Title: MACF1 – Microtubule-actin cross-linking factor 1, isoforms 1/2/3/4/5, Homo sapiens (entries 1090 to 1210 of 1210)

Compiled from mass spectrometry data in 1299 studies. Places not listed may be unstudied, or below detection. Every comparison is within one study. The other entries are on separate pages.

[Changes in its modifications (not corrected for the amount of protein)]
* S1862 phosphorylation (Q9UPN3-2): human pluripotent stem cells differentiating into cerebral organoids; 8 days vs 0 min of differentiation: 1.7-fold higher (n=4)
* S200 phosphorylation (A0A0A6YYJ5): human HCT116 cells; Salmonella infection (30 min) vs uninfected: 2.1-fold lower (n=3)
* S200 phosphorylation (A0A0A6YYJ5): human HCT116 cells; Salmonella infection for 2 h vs 30 min: 1.9-fold higher (n=3)
* S2006 phosphorylation (Q9UPN3): washed blood platelets from healthy adult volunteers; CRP-XL (10 µg/ml, 5 min) vs resting: 1.4-fold lower (n=5)
* S2006 phosphorylation (Q9UPN3): human cardiac myocytes (HCM) in culture; 10% serum (10 min) vs untreated: 420-fold lower (n=4)
* S2027 phosphorylation (Q9UPN3): human cardiac myocytes (HCM) in culture; 10% serum (10 min) vs untreated: 13-fold higher (n=4)
* S2051 phosphorylation (Q9UPN3): human cardiac myocytes (HCM) in culture; 10% serum (10 min) vs untreated: 2.8-fold lower (n=4)
* S2433 phosphorylation (Q9UPN3-4): human foreskin fibroblast HFF-1 cells; monkeypox virus infection (24 h) vs mock: 1.9-fold lower (n=5)
* S2466 phosphorylation (Q9UPN3): human cardiac myocytes (HCM) in culture; 10% serum (10 min) vs untreated: 6.7-fold higher (n=4)
* S25 phosphorylation (O94854-2): human 59M ovarian cancer cells; CT45 siRNA vs control siRNA, untreated: 2-fold lower (n=4)
* S280 phosphorylation (Q9UPN3): washed blood platelets from healthy adult volunteers; CRP-XL (10 µg/ml, 5 min) vs resting: 1.3-fold lower (n=5)
* S280 phosphorylation (Q9UPN3): human retinal pigment epithelial cells; USP7 inhibitor (2 h) vs untreated: 1.6-fold higher (n=3)
* S280 phosphorylation (Q9UPN3): human retinal pigment epithelial cells; USP7 inhibitor (4 h) vs untreated: 2.4-fold higher (n=2)
* S280 phosphorylation (Q9UPN3): human RPE-1 retinal pigment epithelial cells; DYRK1A(WT)-SFB overexpression vs parental: 1.4-fold higher (n=4)
* S280 phosphorylation (Q9UPN3): human RPE-1 retinal pigment epithelial cells; kinase-dead DYRK1A(K188R)-SFB vs wild-type DYRK1A-SFB overexpression: 1.5-fold lower (n=4)
* S280 phosphorylation (Q9UPN3-2): human pluripotent stem cells differentiating into cerebral organoids; 8 days vs 0 min of differentiation: 1.6-fold higher (n=4)
* S317 phosphorylation (A0A0A6YYJ5): human PANC-1 pancreatic carcinoma cells; vvDD-IL2 vaccinia virus infection vs mock: 2.7-fold lower (n=4)
* S317 phosphorylation (O94854): differentiated human SGBS adipocytes at day 12; 2 µM rosiglitazone vs solvent control: 3.4-fold lower (n=4)
* S3293 phosphorylation (H3BPE1): human PANC-1 pancreatic carcinoma cells; vvDD-IL2 vaccinia virus infection vs mock: 1.4-fold higher (n=4)
* S3298 phosphorylation (Q9UPN3): washed blood platelets from healthy adult volunteers; CRP-XL (10 µg/ml, 5 min) vs resting: 1.4-fold higher (n=5)
* S3298 phosphorylation (Q9UPN3): human cardiac myocytes (HCM) in culture; 10% serum (10 min) vs untreated: 2.5-fold higher (n=4)
* S3298 phosphorylation (Q9UPN3): human WM239a melanoma cells stably expressing BRAF V600E; trametinib (1 µM, 2 h) vs DMSO: 3-fold lower (n=4)
* S3331 phosphorylation (Q9UPN3): human cardiac myocytes (HCM) in culture; 10% serum (10 min) vs untreated: 1.8-fold lower (n=4)
* S3331 phosphorylation (Q9UPN3): human RPE1 epithelial cells; DYRK1B-SFB overexpression (doxycycline, 36 h) vs DYRK1B control line: 1.4-fold higher (n=2)
* S3331 phosphorylation (Q9UPN3): CMAS knockout THP-1 macrophages stimulated with LPS; lipid-tethered Siglec-9 glycopolypeptide vs vehicle, both with LPS for 5 min: 1.3-fold higher (n=3)
* S356 phosphorylation (O94854): human pancreatic ductal adenocarcinoma cells; copanlisib plus subasumstat (24 h) vs vehicle control (24 h): 2-fold higher (n=3)
* S37 phosphorylation (A0A0A6YYJ5): human RPE-1 retinal pigment epithelial cells; kinase-dead DYRK1A(K188R)-SFB vs wild-type DYRK1A-SFB overexpression: 1.4-fold higher (n=4)
* S3927 phosphorylation (Q9UPN3): human A549-ACE2 cells; SARS-CoV-2 infection (24 h) vs mock: 2.4-fold higher (n=3)
* S3927 phosphorylation (Q9UPN3): human HMEC-1 microvascular endothelial cells; calcium ionophore-derived EVs (30 min) vs PBS: 1.8-fold higher (n=3)
* S3927 phosphorylation (Q9UPN3): human MCF7 breast cancer cells; long-term estrogen-deprived (LTED) vs parental, both serum-starved and unstimulated: 4.5-fold higher (n=3)
* S3927 phosphorylation (Q9UPN3): human MCF7 breast cancer cells; long-term estrogen-deprived (LTED) cells in their own estrogen-free medium vs parental cells in normal medium: 3.6-fold higher (n=3)
* S3927 phosphorylation (Q9UPN3): human RPE-1 retinal pigment epithelial cells; DYRK1A(WT)-SFB overexpression vs parental: 1.8-fold higher (n=4)
* S3927 phosphorylation (Q9UPN3): human RPE-1 retinal pigment epithelial cells; kinase-dead DYRK1A(K188R)-SFB vs wild-type DYRK1A-SFB overexpression: 1.9-fold lower (n=4)
* S3929 phosphorylation (Q9UPN3): human retinal pigment epithelial cells; USP7 inhibitor (4 h) vs untreated: 1.4-fold lower (n=2)
* S3959 phosphorylation (H3BQK9): human OVCAR5 ovarian cancer cells; cisplatin for 24 h vs untreated, V5-CT45 cells: 2.9-fold lower (n=4)
* S4400 phosphorylation (H3BPE1): human PANC-1 pancreatic carcinoma cells; vvDD-IL2 vaccinia virus infection vs mock: 2.9-fold higher (n=4)
* S4496 phosphorylation (Q9UPN3): human liver cancer cells; PIM3 overexpression vs control: 2-fold higher (n=3)
* S4496 phosphorylation (Q9UPN3): human OVCAR-8 ovarian cancer cells; brigatinib (2.5 µM, 24 h) vs untreated: 1.4-fold higher (n=3)
* S4496 phosphorylation (Q9UPN3): human retinal pigment epithelial cells; okadaic acid vs untreated: 1.5-fold lower (n=3)
* S4496 phosphorylation (Q9UPN3): human RPE1 epithelial cells; DYRK1B-SFB overexpression (doxycycline, 36 h) vs DYRK1B control line: 1.9-fold lower (n=2)
* S4496 phosphorylation (Q9UPN3): human RPE-1 retinal pigment epithelial cells; kinase-dead DYRK1A(K188R)-SFB vs wild-type DYRK1A-SFB overexpression: 1.5-fold higher (n=4)
* S4521 phosphorylation (Q9UPN3): human 5637 bladder cancer cells; hypoxia and glucose deprivation vs normoxia and glucose-replete: 2-fold lower (n=3)
* S4521 phosphorylation (Q9UPN3): human NCI-H358 lung cancer cells; MRTX1257 (72 h) vs DMSO: 1.8-fold lower (n=4)
* S4521 phosphorylation (Q9UPN3): human JMSU1 bladder cancer cells; erdafitinib-resistant vs parental: 4.7-fold lower (n=3)
* S4521 phosphorylation (Q9UPN3): human RPE-1 retinal pigment epithelial cells; DYRK1A(WT)-SFB overexpression vs parental: 1.4-fold lower (n=4)
* S4521 phosphorylation (Q9UPN3): human RPE-1 retinal pigment epithelial cells; kinase-dead DYRK1A(K188R)-SFB vs wild-type DYRK1A-SFB overexpression: 1.5-fold higher (n=4)
* S4521 phosphorylation (Q9UPN3): human SW837 colorectal cancer cells; MRTX1257 (72 h) vs DMSO: 1.9-fold lower (n=4)
* S4553 phosphorylation (H3BQK9): human OVCAR5 ovarian cancer cells; cisplatin for 24 h vs untreated, V5 control cells: 1.8-fold lower (n=4)
* S4553 phosphorylation (H3BQK9): human OVCAR5 ovarian cancer cells; cisplatin for 24 h vs untreated, V5-CT45 cells: 2.4-fold lower (n=4)
* S5356 phosphorylation (Q9UPN3-2): human pluripotent stem cells differentiating into cerebral organoids; 8 days vs 0 min of differentiation: 1.8-fold higher (n=4)
* S5422 phosphorylation (Q9UPN3-2): human pluripotent stem cells differentiating into cerebral organoids; 4 days vs 0 min of differentiation: 1.5-fold lower (n=4)
* S5422 phosphorylation (Q9UPN3-2): human pluripotent stem cells differentiating into cerebral organoids; 8 days vs 0 min of differentiation: 1.5-fold lower (n=4)
* S5588 phosphorylation (Q9UPN3-2): human BL-2 Burkitt lymphoma cells; 30 min anti-IgM stimulation vs unstimulated, both with DMSO solvent: 1.5-fold higher (n=2)
* S5592 phosphorylation (Q9UPN3): washed blood platelets from healthy adult volunteers; CRP-XL (10 µg/ml, 5 min) vs resting: 2.1-fold higher (n=5)
* S578 phosphorylation (O94854): human D425 medulloblastoma cells; bFGF (50 ng/ml, 5 min) vs PBS, both with DMSO pretreatment: 1.6-fold higher (n=3)
* S578 phosphorylation (O94854): human D425 medulloblastoma cells; bFGF (50 ng/ml, 5 min) vs PBS, both with Prostetin pretreatment: 1.6-fold higher (n=3)
* S578 phosphorylation (A0A0A6YYJ5): human PANC-1 pancreatic carcinoma cells; vvDD-IL2 vaccinia virus infection vs mock: 2.1-fold higher (n=4)
* S5808 phosphorylation (Q9UPN3): primary human monocyte-derived macrophages differentiated in vitro from blood CD14+ monocytes; M2a (M-CSF, then IL-4 and IL-13) vs M1 (GM-CSF, then LPS and IFN-γ): 8.6-fold lower (n=4)
* S5808 phosphorylation (Q9UPN3): human retinal pigment epithelial cells; USP7 inhibitor (4 h) vs untreated: 1.6-fold higher (n=2)
* S5808 phosphorylation (Q9UPN3): human retinal pigment epithelial cells; okadaic acid vs untreated: 1.4-fold higher (n=3)
* S5808 phosphorylation (Q9UPN3): human RPE-1 retinal pigment epithelial cells; DYRK1A(WT)-SFB overexpression vs parental: 1.6-fold higher (n=4)
* S5808 phosphorylation (Q9UPN3): human RPE-1 retinal pigment epithelial cells; kinase-dead DYRK1A(K188R)-SFB vs wild-type DYRK1A-SFB overexpression: 1.8-fold lower (n=4)
* S5912 phosphorylation (H3BPE1): human HCT116 cells; Salmonella infection (2 h) vs uninfected: 2.6-fold higher (n=3)
* S5912 phosphorylation (H3BPE1): human HCT116 cells; Salmonella infection for 2 h vs 30 min: 1.8-fold higher (n=3)
* S5912 phosphorylation (H3BPE1): human MM.1S multiple myeloma cells; 18 nM carfilzomib (24 h) vs DMSO: 15-fold higher (n=3)
* S594 phosphorylation (A0A0A6YYJ5): human PANC-1 pancreatic carcinoma cells; vvDD-IL2 vaccinia virus infection vs mock: 1.6-fold lower (n=4)
* S6967 phosphorylation (Q9UPN3-2): human BL-2 Burkitt lymphoma cells; 30 min anti-IgM stimulation vs unstimulated, both with DMSO solvent: 1.3-fold higher (n=2)
* S6967 phosphorylation (Q9UPN3): human BT-474 cells; 10% serum (10 min) vs untreated: 1.9-fold lower (n=4)
* S6967 phosphorylation (Q9UPN3): human DLD-1 cells; 10% serum (10 min) vs untreated: 1.5-fold higher (n=4)
* S6967 phosphorylation (Q9UPN3): human ML-1 cells; 10% serum (10 min) vs untreated: 1.8-fold higher (n=4)
* S6967 phosphorylation (Q9UPN3): human retinal pigment epithelial cells; USP7 inhibitor (2 h) vs untreated: 1.5-fold higher (n=3)
* S6967 phosphorylation (Q9UPN3): human retinal pigment epithelial cells; USP7 inhibitor (4 h) vs untreated: 1.5-fold higher (n=2)
* S6967 phosphorylation (Q9UPN3): human retinal pigment epithelial cells; okadaic acid vs untreated: 1.7-fold higher (n=3)
* S6967 phosphorylation (Q9UPN3): human RPE-1 retinal pigment epithelial cells; DYRK1A(WT)-SFB overexpression vs parental: 1.3-fold higher (n=4)
* S6967 phosphorylation (Q9UPN3): human SU-DHL-4 cells; additional 10% serum (10 min) vs untreated: 120-fold lower (n=4)
* S6967 phosphorylation (Q9UPN3): human SW-480 colorectal adenocarcinoma cells; LB-100 (4 µM, 12 h) vs untreated: 6.6-fold higher (n=4)
* S7068 phosphorylation (H3BPE1): human PANC-1 pancreatic carcinoma cells; vvDD-IL2 vaccinia virus infection vs mock: 1.6-fold lower (n=4)
* S7105 phosphorylation (H3BQK9): human OVCAR5 ovarian cancer cells; cisplatin for 24 h vs untreated, V5 control cells: 2.2-fold lower (n=4)
* S7105 phosphorylation (H3BQK9): human OVCAR5 ovarian cancer cells; cisplatin for 24 h vs untreated, V5-CT45 cells: 2.2-fold lower (n=4)
* S7209 phosphorylation (Q9UPN3): human cardiac myocytes (HCM) in culture; 10% serum (10 min) vs untreated: 2.6-fold lower (n=4)
* S7236 phosphorylation (Q9UPN3): human DLD-1 cells; 10% serum (10 min) vs untreated: 98-fold lower (n=4)
* S7251 phosphorylation (Q9UPN3): human ML-1 cells; 10% serum (10 min) vs untreated: 1.9-fold higher (n=4)
* S7265 phosphorylation (Q9UPN3): human PANC-1 pancreatic carcinoma cells; vvDD-IL2 vaccinia virus infection vs mock: 1.9-fold lower (n=4)
* S7282 phosphorylation (Q9UPN3-2): human BL-2 Burkitt lymphoma cells; 30 min anti-IgM stimulation vs unstimulated, both with DMSO solvent: 1.7-fold higher (n=2)
* S7292 phosphorylation (Q9UPN3-2): human BL-2 Burkitt lymphoma cells; 30 min anti-IgM stimulation vs unstimulated, both with DMSO solvent: 3.7-fold lower (n=2)
* S7292 phosphorylation (Q9UPN3): human cardiac myocytes (HCM) in culture; 10% serum (10 min) vs untreated: 1.6-fold lower (n=4)
* S7292 phosphorylation (Q9UPN3): human OVCAR-8 ovarian cancer cells; brigatinib (2.5 µM, 24 h) vs untreated: 1.7-fold higher (n=3)
* S7292 phosphorylation (Q9UPN3): human RPE1 epithelial cells; DYRK1B-SFB overexpression (doxycycline, 36 h) vs DYRK1B control line: 1.5-fold lower (n=2)
* S7292 phosphorylation (Q9UPN3): human SW-480 colorectal adenocarcinoma cells; LB-100 (4 µM, 12 h) vs untreated: 2.8-fold higher (n=4)
* S7330 phosphorylation (Q9UPN3): human NCI-H358 lung cancer cells; MRTX1257 (72 h) vs DMSO: 1.7-fold lower (n=4)
* S7330 phosphorylation (Q9UPN3): human MCF7 breast cancer cells; tamoxifen-resistant (TAMR) vs parental, both serum-starved and unstimulated: 2.9-fold higher (n=3)
* S7330 phosphorylation (Q9UPN3): human retinal pigment epithelial cells; USP7 inhibitor (2 h) vs untreated: 1.6-fold lower (n=3)
* S7330 phosphorylation (Q9UPN3): human retinal pigment epithelial cells; USP7 inhibitor (4 h) vs untreated: 2.7-fold lower (n=2)
* S7330 phosphorylation (Q9UPN3): human retinal pigment epithelial cells; okadaic acid vs untreated: 1.6-fold lower (n=3)
* S7333 phosphorylation (Q9UPN3): human retinal pigment epithelial cells; USP7 inhibitor (2 h) vs untreated: 1.5-fold lower (n=3)
* S7333 phosphorylation (Q9UPN3): human retinal pigment epithelial cells; USP7 inhibitor (4 h) vs untreated: 2.2-fold lower (n=2)
* S7333 phosphorylation (Q9UPN3): human retinal pigment epithelial cells; okadaic acid vs untreated: 1.6-fold lower (n=3)
* S7449 phosphorylation (H3BPE1): human HCT116 cells; Salmonella infection for 2 h vs 30 min: 1.5-fold higher (n=3)
* S7459 phosphorylation (H3BPE1): human PANC-1 pancreatic carcinoma cells; vvDD-IL2 vaccinia virus infection vs mock: 1.5-fold lower (n=4)
* S7459 phosphorylation (H3BPE1): human U251 glioblastoma cells; 10 µM ALGERNON (72 h) vs untreated: 2.1-fold higher (n=4)
* S7496 phosphorylation (H3BQK9): human OVCAR5 ovarian cancer cells; cisplatin for 24 h vs untreated, V5-CT45 cells: 1.8-fold higher (n=4)
* S7547 phosphorylation (H3BPE1): human PANC-1 pancreatic carcinoma cells; vvDD-IL2 vaccinia virus infection vs mock: 1.6-fold lower (n=4)
* S77 phosphorylation (O94854-2): human 59M ovarian cancer cells; CT45 siRNA vs control siRNA, untreated: 2.7-fold lower (n=4)
* S802 phosphorylation (A0A0A6YYJ5): human HCT116 cells; Salmonella infection (2 h) vs uninfected: 1.8-fold higher (n=3)
* S802 phosphorylation (A0A0A6YYJ5): human PANC-1 pancreatic carcinoma cells; vvDD-IL2 vaccinia virus infection vs mock: 1.7-fold lower (n=4)
* S802 phosphorylation (O94854): human retinal pigment epithelial cells; okadaic acid vs untreated: 2.3-fold lower (n=3)
* S802 phosphorylation (O94854): human RPE1 epithelial cells; DYRK1B-SFB overexpression (doxycycline, 36 h) vs DYRK1B control line: 1.4-fold lower (n=2)
* S802 phosphorylation (A0A0A6YYJ5): human RPE-1 retinal pigment epithelial cells; DYRK1A(WT)-SFB overexpression vs parental: 1.5-fold lower (n=4)
* S802 phosphorylation (A0A0A6YYJ5): human RPE-1 retinal pigment epithelial cells; kinase-dead DYRK1A(K188R)-SFB vs wild-type DYRK1A-SFB overexpression: 1.4-fold higher (n=4)
* T2155 phosphorylation (H3BPE1): human PANC-1 pancreatic carcinoma cells; vvDD-IL2 vaccinia virus infection vs mock: 1.7-fold lower (n=4)
* T258 phosphorylation (A0A0A6YYJ5): human RPE-1 retinal pigment epithelial cells; DYRK1A(WT)-SFB overexpression vs parental: 1.4-fold lower (n=4)
* T4498 phosphorylation (Q9UPN3): differentiated human SGBS adipocytes at day 12; 2 µM rosiglitazone vs solvent control: 1.8-fold lower (n=4)
* T4937 and/or S4945 and/or S4946 phosphorylation (Q9UPN3): human retinal pigment epithelial cells; USP7 inhibitor (2 h) vs untreated: 1.5-fold higher (n=3)
* T4937 and/or S4945 and/or S4946 phosphorylation (Q9UPN3): human retinal pigment epithelial cells; USP7 inhibitor (4 h) vs untreated: 2.3-fold higher (n=2)
* T4937 and/or S4945 and/or S4946 phosphorylation (Q9UPN3): human retinal pigment epithelial cells; okadaic acid vs untreated: 11-fold higher (n=3)
* T5327 phosphorylation (Q9UPN3): human retinal pigment epithelial cells; USP7 inhibitor (4 h) vs untreated: 1.4-fold lower (n=2)
* T5327 phosphorylation (Q9UPN3): human retinal pigment epithelial cells; okadaic acid vs untreated: 1.3-fold higher (n=3)
* T7213 phosphorylation (Q9UPN3-2): human BL-2 Burkitt lymphoma cells; 30 min anti-IgM stimulation vs unstimulated, both with DMSO solvent: 1.3-fold lower (n=2)
* T7343 phosphorylation (H3BPE1): human PANC-1 pancreatic carcinoma cells; vvDD-IL2 vaccinia virus infection vs mock: 1.4-fold lower (n=4)
* T7343 phosphorylation (H3BPE1): human U251 glioblastoma cells; 10 µM ALGERNON (72 h) vs untreated: 2.1-fold higher (n=4)
* Y2003 phosphorylation (Q9UPN3): human ML-1 cells; 10% serum (10 min) vs untreated: 15-fold lower (n=4)